**Chromosome 11 open reading frame 54 (C11orf54), Sus scrofa**

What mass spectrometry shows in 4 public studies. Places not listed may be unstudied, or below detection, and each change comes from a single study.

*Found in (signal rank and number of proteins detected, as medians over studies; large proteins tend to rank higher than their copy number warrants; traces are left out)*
duodenum: no. 1000 of 3500 (1 study)
distal colon: no. 1000 of 3200 (1 study)
jejunum: no. 1200 of 3500 (1 study)
ileum: no. 1400 of 3300 (1 study)
stomach fundus: no. 1300 of 2400 (1 study)
proximal colon: no. 1700 of 3500 (1 study)
cecum: no. 2000 of 3500 (1 study)
granulosa cells: no. 2700 of 4300 (1 study)
longissimus dorsi muscle: no. 3300 of 5100 (1 study)
right ventricle: no. 3400 of 5000 (1 study)